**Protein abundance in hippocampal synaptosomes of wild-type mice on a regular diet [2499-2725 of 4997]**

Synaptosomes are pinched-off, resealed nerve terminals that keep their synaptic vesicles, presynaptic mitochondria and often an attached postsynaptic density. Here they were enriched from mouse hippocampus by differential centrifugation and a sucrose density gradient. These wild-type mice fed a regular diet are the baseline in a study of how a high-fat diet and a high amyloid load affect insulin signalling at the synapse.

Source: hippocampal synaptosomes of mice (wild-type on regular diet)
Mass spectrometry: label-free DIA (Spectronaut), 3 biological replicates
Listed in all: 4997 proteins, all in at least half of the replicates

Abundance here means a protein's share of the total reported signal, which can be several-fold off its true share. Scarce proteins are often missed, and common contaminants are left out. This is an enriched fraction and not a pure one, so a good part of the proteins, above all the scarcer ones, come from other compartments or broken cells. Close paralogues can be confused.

2499. Pip4p1 – Type 1 phosphatidylinositol 4,5-bisphosphate 4-phosphatase  27 ppm, annotated in: late endosome membrane and lysosome
2500. Rtcb – RNA-splicing ligase RtcB homolog  27 ppm, annotated in: nucleus and cytoplasm
2501. Rps29 – Small ribosomal subunit protein uS14  27 ppm, annotated in: cytoplasm and cytosol
2502. Mtnd5 – NADH-ubiquinone oxidoreductase chain 5  27 ppm, annotated in: mitochondrion
2503. Rab3gap1 – Rab3 GTPase-activating protein catalytic subunit  27 ppm, annotated in: cytoplasm and endoplasmic reticulum
2504. Aip – AH receptor-interacting protein  27 ppm, annotated in: cytoplasm
2505. Rab15 – Ras-related protein Rab-15  27 ppm, annotated in: cell membrane
2506. Ephb3 – Ephrin type-B receptor 3  27 ppm, annotated in: cell membrane and cell projection
2507. FAM120A – Constitutive coactivator of PPAR-gamma-like protein 1  27 ppm, annotated in: cytoplasm and cell membrane
2508. Tfrc – Transferrin receptor protein 1  27 ppm, annotated in: cell membrane and melanosome
2509. Impdh2 – Inosine-5'-monophosphate dehydrogenase 2  27 ppm, annotated in: cytoplasm and nucleus
2510. Mtmr7 – Phosphatidylinositol-3-phosphate phosphatase MTMR7  27 ppm, annotated in: cytoplasm and endomembrane system
2511. Eci2 – Enoyl-CoA delta isomerase 2  27 ppm, annotated in: mitochondrion and peroxisome
2512. Il1rapl1 – Interleukin-1 receptor accessory protein-like 1  27 ppm, annotated in: cell membrane and cytoplasm
2513. Dap3 – Small ribosomal subunit protein mS29  27 ppm, annotated in: mitochondrion
2514. Yme1l1 – ATP-dependent zinc metalloprotease YME1L1  27 ppm, annotated in: mitochondrion
2515. Ndufaf7 – Protein arginine methyltransferase NDUFAF7, mitochondrial  27 ppm, annotated in: mitochondrion
2516. RTRAF – RNA transcription, translation and transport factor protein  27 ppm, annotated in: nucleus and cytoplasm
2517. Zdhhc2 – Palmitoyltransferase ZDHHC2  27 ppm, annotated in: postsynaptic density and postsynaptic recycling endosome membrane
2518. Suox – Sulfite oxidase, mitochondrial  27 ppm, annotated in: mitochondrion
2519. Rplp0 – Large ribosomal subunit protein uL10  27 ppm, annotated in: nucleus and cytoplasm
2520. Prex1 – Phosphatidylinositol 3,4,5-trisphosphate-dependent Rac exchanger 1 protein  27 ppm, annotated in: cytoplasm and cytosol
2521. Kif21b – Kinesin-like protein KIF21B  27 ppm, annotated in: cytoplasm and cytoskeleton
2522. Fam219a – Protein FAM219A  27 ppm
2523. Tars3 – Threonine--tRNA ligase 2, cytoplasmic  27 ppm, annotated in: cytoplasm and nucleus
2524. Rab11fip2 – Rab11 family-interacting protein 2  27 ppm, annotated in: cell membrane and recycling endosome membrane
2525. Cmtm4 – CKLF-like MARVEL transmembrane domain-containing protein 4  27 ppm, annotated in: membrane
2526. Asns – Asparagine synthetase [glutamine-hydrolyzing]  27 ppm
2527. Klhl22 – Kelch-like protein 22  27 ppm, annotated in: cytoplasm and cytosol
2528. Mrrf – Ribosome-recycling factor, mitochondrial  27 ppm, annotated in: mitochondrion
2529. Shfl – Shiftless antiviral inhibitor of ribosomal frameshifting protein homolog  27 ppm, annotated in: cytoplasm and nucleus
2530. Snx1 – Sorting nexin-1  27 ppm, annotated in: endosome membrane and Golgi
2531. Sdk2 – Protein sidekick-2  27 ppm, annotated in: cell membrane and synapse
2532. Cd9 – CD9 antigen  26 ppm, annotated in: cell membrane and membrane
2533. Rbbp9 – Serine hydrolase RBBP9  26 ppm
2534. Gnpat – Dihydroxyacetone phosphate acyltransferase  26 ppm, annotated in: peroxisome
2535. Pigt – GPI-anchor transamidase component PIGT  26 ppm, annotated in: endoplasmic reticulum
2536. Gal3st3 – Galactose-3-O-sulfotransferase 3  26 ppm, annotated in: Golgi
2537. Apbb2 – Amyloid beta precursor protein binding family B member 2  26 ppm, annotated in: endoplasmic reticulum and Golgi
2538. Farsb – Phenylalanine--tRNA ligase beta subunit  26 ppm, annotated in: cytoplasm
2539. Vps50 – Syndetin  26 ppm, annotated in: recycling endosome and membrane
2540. Ric8a – Chaperone Ric-8A  26 ppm, annotated in: cytoplasm and cell cortex
2541. Emc1 – ER membrane protein complex subunit 1  26 ppm, annotated in: endoplasmic reticulum
2542. Rps14 – Small ribosomal subunit protein uS11  26 ppm, annotated in: cytoplasm and nucleus
2543. Clic4 – Chloride intracellular channel protein 4  26 ppm, annotated in: cytoplasm and cytoskeleton
2544. Mlycd – Malonyl-CoA decarboxylase, mitochondrial  26 ppm, annotated in: cytoplasm and mitochondrion
2545. Strada – STE20-related kinase adapter protein alpha  26 ppm, annotated in: nucleus and cytoplasm
2546. Cnnm1 – Metal transporter CNNM1  26 ppm, annotated in: cell membrane
2547. Sh2b1 – SH2B adapter protein 1  26 ppm, annotated in: cytoplasm and membrane
2548. Tpbg – Trophoblast glycoprotein  26 ppm, annotated in: cell membrane
2549. Ube2i – SUMO-conjugating enzyme UBC9  26 ppm, annotated in: nucleus and cytoplasm
2550. Fdx2 – Ferredoxin-2, mitochondrial  26 ppm, annotated in: mitochondrion
2551. Fah – Fumarylacetoacetase  26 ppm
2552. Sst – Somatostatin  26 ppm, annotated in: secreted
2553. Cdh6 – Cadherin-6  26 ppm, annotated in: cell membrane
2554. Bcat2 – Branched-chain-amino-acid aminotransferase, mitochondrial  26 ppm, annotated in: mitochondrion
2555. Slc6a4 – Sodium-dependent serotonin transporter  26 ppm, annotated in: cell membrane and endomembrane system
2556. Crkl – Crk-like protein  26 ppm
2557. Stam2 – Signal transducing adapter molecule 2  26 ppm, annotated in: cytoplasm and early endosome membrane
2558. Czib – CXXC motif containing zinc binding protein  26 ppm
2559. Ddx6 – Probable ATP-dependent RNA helicase DDX6  26 ppm, annotated in: cytoplasm and p-body
2560. Naa15 – N-alpha-acetyltransferase 15, NatA auxiliary subunit  26 ppm, annotated in: cytoplasm and nucleus
2561. Trmt112 – Multifunctional methyltransferase subunit TRM112-like protein  26 ppm, annotated in: nucleus and nucleoplasm
2562. Rab9a – Ras-related protein Rab-9A  26 ppm, annotated in: cell membrane and endoplasmic reticulum
2563. Fkbp3 – Peptidyl-prolyl cis-trans isomerase FKBP3  26 ppm, annotated in: nucleus
2564. Tubgcp4 – Gamma-tubulin complex component 4  26 ppm, annotated in: cytoplasm and cytoskeleton
2565. Hexa – Beta-hexosaminidase subunit alpha  26 ppm, annotated in: lysosome
2566. Tsc22d3 – TSC22 domain family protein 3  26 ppm, annotated in: cytoplasm and nucleus
2567. Gmds – GDP-mannose 4,6 dehydratase  26 ppm
2568. Vps28 – Vacuolar protein sorting-associated protein 28 homolog  26 ppm, annotated in: cell membrane and late endosome membrane
2569. Nmt2 – Glycylpeptide N-tetradecanoyltransferase 2  26 ppm, annotated in: cytoplasm and membrane
2570. Trim32 – E3 ubiquitin-protein ligase TRIM32  26 ppm, annotated in: cytoplasm
2571. Mrps5 – Small ribosomal subunit protein uS5m  26 ppm, annotated in: mitochondrion
2572. Rell2 – RELT-like protein 2  26 ppm, annotated in: cell membrane
2573. Dnaja4 – DnaJ homolog subfamily A member 4  26 ppm, annotated in: membrane
2574. Cisd2 – CDGSH iron-sulfur domain-containing protein 2  26 ppm, annotated in: endoplasmic reticulum and mitochondrion
2575. Rpl36a – Large ribosomal subunit protein eL42  26 ppm, annotated in: cytoplasm
2576. Prmt8 – Protein arginine N-methyltransferase 8  26 ppm, annotated in: cell membrane
2577. Mrpl45 – Large ribosomal subunit protein mL45  26 ppm, annotated in: mitochondrion
2578. Pts – 6-pyruvoyl tetrahydrobiopterin synthase  26 ppm
2579. Ap3m1 – AP-3 complex subunit mu-1  26 ppm, annotated in: Golgi and cytoplasmic vesicle membrane
2580. Emc6 – ER membrane protein complex subunit 6  26 ppm, annotated in: endoplasmic reticulum
2581. Olfm3 – Noelin-3  26 ppm, annotated in: secreted and synapse
2582. Klhl26 – Kelch-like protein 26  26 ppm
2583. Npc2 – NPC intracellular cholesterol transporter 2  26 ppm, annotated in: secreted and endoplasmic reticulum
2584. Asphd2 – Aspartate beta-hydroxylase domain-containing protein 2  26 ppm, annotated in: membrane
2585. Diaph2 – Protein diaphanous homolog 2  26 ppm
2586. Adck1 – AarF domain-containing protein kinase 1  26 ppm, annotated in: mitochondrion
2587. Gipc1 – PDZ domain-containing protein GIPC1  25 ppm, annotated in: cytoplasm and membrane
2588. Slc12a9 – Solute carrier family 12 member 9  25 ppm, annotated in: cell membrane and lysosome
2589. Pelo – Protein pelota homolog  25 ppm, annotated in: cytoplasm
2590. Rims3 – Regulating synaptic membrane exocytosis protein 3  25 ppm, annotated in: synapse
2591. Ppp1r13b – Apoptosis-stimulating of p53 protein 1  25 ppm, annotated in: cytoplasm and nucleus
2592. Lrfn2 – Leucine-rich repeat and fibronectin type-III domain-containing protein 2  25 ppm, annotated in: membrane and synapse
2593. Gprc5b – G-protein coupled receptor family C group 5 member B  25 ppm, annotated in: cell membrane and cytoplasmic vesicle membrane
2594. Vars1 – Valine--tRNA ligase  25 ppm
2595. Pdia4 – Protein disulfide-isomerase A4  25 ppm, annotated in: endoplasmic reticulum and melanosome
2596. Mtmr9 – Myotubularin-related protein 9  25 ppm, annotated in: cytoplasm and cell projection
2597. Rexo2 – Oligoribonuclease, mitochondrial  25 ppm, annotated in: mitochondrion and cytoplasm
2598. Pde10a – cAMP and cAMP-inhibited cGMP 3',5'-cyclic phosphodiesterase 10A  25 ppm, annotated in: cytoplasm and cytosol
2599. Cpox – Oxygen-dependent coproporphyrinogen-III oxidase, mitochondrial  25 ppm, annotated in: mitochondrion
2600. Gabra4 – Gamma-aminobutyric acid receptor subunit alpha-4  25 ppm, annotated in: cell membrane and postsynaptic cell membrane
2601. Slc16a1 – Monocarboxylate transporter 1  25 ppm, annotated in: cell membrane and basolateral cell membrane
2602. Ablim3 – Actin-binding LIM protein 3  25 ppm, annotated in: cytoplasm
2603. Arhgap35 – Rho GTPase-activating protein 35  25 ppm, annotated in: cytoplasm and cytoskeleton
2604. Brinp2 – BMP/retinoic acid-inducible neural-specific protein 2  25 ppm, annotated in: secreted
2605. Aplp1 – Amyloid beta precursor like protein 1  25 ppm, annotated in: cell membrane and cytoplasm
2606. Qrsl1 – Glutamyl-tRNA(Gln) amidotransferase subunit A, mitochondrial  25 ppm, annotated in: mitochondrion
2607. Ipo4 – Importin-4  25 ppm, annotated in: cytoplasm and nucleus
2608. Kpna6 – Importin subunit alpha-7  25 ppm, annotated in: cytoplasm
2609. Adcy8 – Adenylate cyclase type 8  25 ppm, annotated in: cell membrane and basolateral cell membrane
2610. Pdpk1 – 3-phosphoinositide-dependent protein kinase 1  25 ppm, annotated in: cytoplasm and nucleus
2611. Rps23 – Small ribosomal subunit protein uS12  25 ppm, annotated in: cytoplasm and cytosol
2612. Tmem43 – Transmembrane protein 43  25 ppm, annotated in: endoplasmic reticulum and nucleus
2613. Golga5 – Golgin subfamily A member 5  25 ppm, annotated in: Golgi
2614. Tmed10 – Transmembrane emp24 domain-containing protein 10  25 ppm, annotated in: endoplasmic reticulum and Golgi
2615. Pde6d – Retinal rod rhodopsin-sensitive cGMP 3',5'-cyclic phosphodiesterase subunit delta  25 ppm, annotated in: cytoplasm and cytosol
2616. Vwa5a – von Willebrand factor A domain-containing protein 5A  25 ppm
2617. Atg5 – Autophagy protein 5  25 ppm, annotated in: cytoplasm and preautophagosomal structure membrane
2618. Fam131b – Protein FAM131B  25 ppm
2619. Abi3 – ABI gene family member 3  25 ppm, annotated in: cytoplasm
2620. Chat – Choline O-acetyltransferase  25 ppm
2621. Apoa1 – Apolipoprotein A-I  25 ppm, annotated in: secreted
2622. Rfk – Riboflavin kinase  25 ppm, annotated in: cytoplasm
2623. Plcg1 – 1-phosphatidylinositol 4,5-bisphosphate phosphodiesterase gamma-1  25 ppm, annotated in: cell projection and lamellipodium
2624. Agpat5 – 1-acyl-sn-glycerol-3-phosphate acyltransferase epsilon  25 ppm, annotated in: endoplasmic reticulum and nucleus
2625. Mtap – S-methyl-5'-thioadenosine phosphorylase  25 ppm, annotated in: cytoplasm and nucleus
2626. Sipa1l2 – Signal-induced proliferation-associated 1-like protein 2  25 ppm
2627. Gga3 – ADP-ribosylation factor-binding protein GGA3  25 ppm, annotated in: Golgi and endosome membrane
2628. Pfdn2 – Prefoldin subunit 2  25 ppm, annotated in: nucleus and cytoplasm
2629. Atg7 – Ubiquitin-like modifier-activating enzyme ATG7  25 ppm, annotated in: cytoplasm and preautophagosomal structure
2630. Dnajc10 – DnaJ homolog subfamily C member 10  25 ppm, annotated in: endoplasmic reticulum
2631. Rnf11 – RING finger protein 11  25 ppm, annotated in: early endosome and recycling endosome
2632. Mdga2 – MAM domain-containing glycosylphosphatidylinositol anchor protein 2  25 ppm, annotated in: cell membrane
2633. Sepsecs – O-phosphoseryl-tRNA(Sec) selenium transferase  25 ppm, annotated in: cytoplasm
2634. Rab2b – Ras-related protein Rab-2B  25 ppm, annotated in: cell membrane and endoplasmic reticulum
2635. Tmed9 – Transmembrane emp24 domain-containing protein 9  24 ppm, annotated in: endoplasmic reticulum and Golgi
2636. Camsap2 – Calmodulin-regulated spectrin-associated protein 2  24 ppm, annotated in: cytoplasm and cytoskeleton
2637. Exoc2 – Exocyst complex component 2  24 ppm, annotated in: midbody and midbody ring
2638. Ciao2b – Cytosolic iron-sulfur assembly component 2B  24 ppm, annotated in: nucleus and cytoplasm
2639. Hivep2 – Transcription factor HIVEP2  24 ppm, annotated in: nucleus
2640. Sorcs3 – VPS10 domain-containing receptor SorCS3  24 ppm, annotated in: cell membrane and synaptic cell membrane
2641. Smyd5 – Protein-lysine N-trimethyltransferase SMYD5  24 ppm, annotated in: cytoplasm
2642. Chmp2b – Charged multivesicular body protein 2b  24 ppm, annotated in: cytoplasm and cytosol
2643. Mtnd4 – NADH-ubiquinone oxidoreductase chain 4  24 ppm, annotated in: mitochondrion
2644. Flrt2 – Leucine-rich repeat transmembrane protein FLRT2  24 ppm, annotated in: cell membrane and endoplasmic reticulum
2645. Apba2 – Amyloid-beta A4 precursor protein-binding family A member 2  24 ppm
2646. Camsap1 – Calmodulin-regulated spectrin-associated protein 1  24 ppm, annotated in: cytoplasm and cytoskeleton
2647. Mrtfb – Myocardin-related transcription factor B  24 ppm, annotated in: nucleus
2648. Vamp3 – Vesicle-associated membrane protein 3  24 ppm, annotated in: early endosome membrane and recycling endosome membrane
2649. Hecw1 – E3 ubiquitin-protein ligase HECW1  24 ppm, annotated in: cytoplasm
2650. Enoph1 – Enolase-phosphatase E1  24 ppm, annotated in: cytoplasm and nucleus
2651. Slc4a1 – Band 3 anion transport protein  24 ppm, annotated in: cell membrane and basolateral cell membrane
2652. Adcy1 – Adenylate cyclase type 1  24 ppm, annotated in: membrane and cell membrane
2653. Nlrx1 – NLR family member X1  24 ppm, annotated in: mitochondrion
2654. Zfand2b – AN1-type zinc finger protein 2B  24 ppm, annotated in: endoplasmic reticulum
2655. H4c1 – Histone H4  24 ppm, annotated in: nucleus and chromosome
2656. Rab12 – Ras-related protein Rab-12  24 ppm, annotated in: recycling endosome membrane and lysosome
2657. Lrba – Lipopolysaccharide-responsive and beige-like anchor protein  24 ppm, annotated in: cell membrane and endoplasmic reticulum
2658. Fus – RNA-binding protein FUS  24 ppm, annotated in: nucleus
2659. Slc1a4 – Neutral amino acid transporter A  24 ppm, annotated in: membrane and melanosome
2660. Lrrtm2 – Leucine-rich repeat transmembrane neuronal protein 2  24 ppm, annotated in: cell membrane and postsynaptic cell membrane
2661. Tars2 – Threonine--tRNA ligase, mitochondrial  24 ppm, annotated in: mitochondrion
2662. Fdx1 – Adrenodoxin, mitochondrial  24 ppm, annotated in: mitochondrion
2663. Stard10 – START domain-containing protein 10  24 ppm, annotated in: cell projection and cilium
2664. Rwdd1 – RWD domain-containing protein 1  24 ppm
2665. Eprs1 – Bifunctional glutamate/proline--tRNA ligase  24 ppm, annotated in: cytoplasm and cytosol
2666. Pcdhb6 – Protocadherin beta-6  24 ppm, annotated in: cell membrane
2667. Slc12a4 – Solute carrier family 12 member 4  24 ppm, annotated in: cell membrane
2668. Agfg2 – Arf-GAP domain and FG repeat-containing protein 2  24 ppm
2669. Fnbp1l – Formin-binding protein 1-like  24 ppm, annotated in: cytoplasm and cytoskeleton
2670. Tial1 – Nucleolysin TIAR  24 ppm, annotated in: nucleus and cytoplasm
2671. Itgb2 – Integrin beta-2  24 ppm, annotated in: cell membrane and membrane raft
2672. Asic2 – Acid-sensing ion channel 2  24 ppm, annotated in: cell membrane
2673. Lgi2 – Leucine-rich repeat LGI family member 2  24 ppm, annotated in: secreted
2674. Ddn – Dendrin  24 ppm, annotated in: cell projection and dendritic spine membrane
2675. Mtnd1 – NADH-ubiquinone oxidoreductase chain 1  24 ppm, annotated in: mitochondrion
2676. Lrrc4b – Leucine-rich repeat-containing protein 4B  24 ppm, annotated in: membrane and presynaptic cell membrane
2677. Arhgap33 – Rho GTPase-activating protein 33  24 ppm, annotated in: cell membrane
2678. Slc6a9 – Sodium- and chloride-dependent glycine transporter 1  24 ppm, annotated in: cell membrane
2679. Ap1s1 – AP-1 complex subunit sigma-1A  24 ppm, annotated in: Golgi and cytoplasmic vesicle membrane
2680. Mgst3 – Glutathione S-transferase 3, mitochondrial  23 ppm, annotated in: mitochondrion
2681. Ciapin1 – Anamorsin  23 ppm, annotated in: cytoplasm and nucleus
2682. Apc – Adenomatous polyposis coli protein  23 ppm, annotated in: cell junction and adherens junction
2683. Map3k5 – Mitogen-activated protein kinase kinase kinase 5  23 ppm, annotated in: cytoplasm and endoplasmic reticulum
2684. Galc – Galactocerebrosidase  23 ppm, annotated in: lysosome
2685. Celf2 – CUGBP Elav-like family member 2  23 ppm, annotated in: nucleus and cytoplasm
2686. Palmd – Palmdelphin  23 ppm, annotated in: cytoplasm and cell projection
2687. Ube3a – Ubiquitin-protein ligase E3A  23 ppm, annotated in: cytoplasm and nucleus
2688. Eif4g1 – Eukaryotic translation initiation factor 4 gamma 1  23 ppm, annotated in: cytoplasm and nucleus
2689. Bltp3b – Bridge-like lipid transfer protein family member 3B  23 ppm, annotated in: cytoplasm and cytosol
2690. Tmem63c – Osmosensitive cation channel TMEM63C  23 ppm, annotated in: endoplasmic reticulum and cell membrane
2691. Myh11 – Myosin-11  23 ppm, annotated in: melanosome and cytoplasm
2692. Mrpl24 – Large ribosomal subunit protein uL24m  23 ppm, annotated in: mitochondrion
2693. Mrs2 – Magnesium transporter MRS2 homolog, mitochondrial  23 ppm, annotated in: mitochondrion
2694. Rab30 – Ras-related protein Rab-30  23 ppm, annotated in: membrane and Golgi
2695. Mtmr12 – Myotubularin-related protein 12  23 ppm, annotated in: cytoplasm and sarcoplasmic reticulum
2696. Nit2 – Omega-amidase NIT2  23 ppm, annotated in: cytoplasm
2697. Fbxl20 – F-box/LRR-repeat protein 20  23 ppm, annotated in: cytoplasm
2698. Gga1 – ADP-ribosylation factor-binding protein GGA1  23 ppm, annotated in: Golgi and endosome membrane
2699. Ptgfrn – Prostaglandin F2 receptor negative regulator  23 ppm, annotated in: endoplasmic reticulum and Golgi
2700. Elmo1 – Engulfment and cell motility protein 1  23 ppm, annotated in: cytoplasm and cell membrane
2701. Ppp4r4 – Serine/threonine-protein phosphatase 4 regulatory subunit 4  23 ppm, annotated in: cytoplasm
2702. Amigo1 – Amphoterin-induced protein 1  23 ppm, annotated in: cell membrane and perikaryon
2703. Plpp6 – Polyisoprenoid diphosphate/phosphate phosphohydrolase PLPP6  23 ppm, annotated in: endoplasmic reticulum and nucleus
2704. Coq3 – Ubiquinone biosynthesis O-methyltransferase, mitochondrial  23 ppm, annotated in: mitochondrion
2705. Slc9a7 – Sodium/hydrogen exchanger 7  23 ppm, annotated in: Golgi and recycling endosome membrane
2706. Rps11 – Small ribosomal subunit protein uS17  23 ppm, annotated in: cytoplasm and nucleus
2707. Eif4g3 – Eukaryotic translation initiation factor 4 gamma 3  23 ppm
2708. Kyat3 – Kynurenine--oxoglutarate transaminase 3  23 ppm
2709. Mtmr2 – Phosphatidylinositol-3,5-bisphosphate 3-phosphatase MTMR2  23 ppm, annotated in: cytoplasm and early endosome membrane
2710. Plcd1 – 1-phosphatidylinositol 4,5-bisphosphate phosphodiesterase delta-1  23 ppm
2711. Cntnap4 – Contactin-associated protein-like 4  23 ppm, annotated in: presynaptic cell membrane
2712. Ufd1 – Ubiquitin recognition factor in ER-associated degradation protein 1  23 ppm, annotated in: nucleus and cytoplasm
2713. Pals1 – Protein PALS1  23 ppm, annotated in: Golgi and cell membrane
2714. Inpp5j – Phosphatidylinositol 4,5-bisphosphate 5-phosphatase A  23 ppm, annotated in: cytoplasm
2715. Ruvbl2 – RuvB-like 2  23 ppm, annotated in: nucleus and nucleoplasm
2716. Mfsd6 – Major facilitator superfamily domain-containing protein 6  23 ppm, annotated in: membrane
2717. Sars2 – Serine--tRNA ligase, mitochondrial  23 ppm, annotated in: mitochondrion
2718. Sdcbp – Syntenin-1  23 ppm, annotated in: cell junction and focal adhesion
2719. Anxa2 – Annexin A2  23 ppm, annotated in: secreted and extracellular space
2720. Sec13 – Protein SEC13 homolog  23 ppm, annotated in: cytoplasmic vesicle and copii-coated vesicle membrane
2721. Abraxas2 – BRISC complex subunit Abraxas 2  23 ppm, annotated in: cytoplasm and nucleus
2722. Arhgef9 – Rho guanine nucleotide exchange factor 9  23 ppm, annotated in: cytoplasm and postsynaptic density
2723. Gapvd1 – GTPase-activating protein and VPS9 domain-containing protein 1  23 ppm, annotated in: membrane and endosome
2724. Lingo2 – Leucine-rich repeat and immunoglobulin-like domain-containing nogo receptor-interacting protein 2  23 ppm, annotated in: membrane
2725. Scn4b – Sodium channel regulatory subunit beta-4  23 ppm, annotated in: cell membrane